## PA4015 MaoC-like domain-containing protein, Pseudomonas aeruginosa

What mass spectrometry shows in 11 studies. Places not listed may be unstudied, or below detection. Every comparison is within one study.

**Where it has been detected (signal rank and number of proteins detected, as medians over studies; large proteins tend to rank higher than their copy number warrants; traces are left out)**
* cultured cells  rank 790 of 2800 (9 studies, middle half 480 to 1100)
* cultured cells (Pseudomonas aeruginosa with Pseudomonas phage phiKZ)  rank 1300 of 3000 (2 studies, 1200 to 1400)
* cultured cells (Pseudomonas aeruginosa with Pseudomonas phage WCHPA-P1)  rank 2100 of 3400 (1 study)
* intracellular in epithelial cells (Pseudomonas aeruginosa with Homo sapiens)  rank 2900 of 4200 (1 study)

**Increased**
* Pseudomonas aeruginosa clinical isolate LESB58 grown in cation-adjusted Mueller-Hinton broth | hydrogen peroxide (2 h) vs untreated 2 h control | 1.6× (n=4)

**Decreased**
* Pseudomonas aeruginosa clinical isolate LESB58 grown in cation-adjusted Mueller-Hinton broth | carbenicillin (4 h) vs untreated 4 h control | 1.6× (n=4)
* Pseudomonas aeruginosa cultured in LB medium to early stationary phase | oxaborole-resistant mutant 10 vs wild type | 2.4× (n=4)
* Pseudomonas aeruginosa cultured in LB medium to early stationary phase | oxaborole-resistant mutant 11 vs wild type | 2.6× (n=4)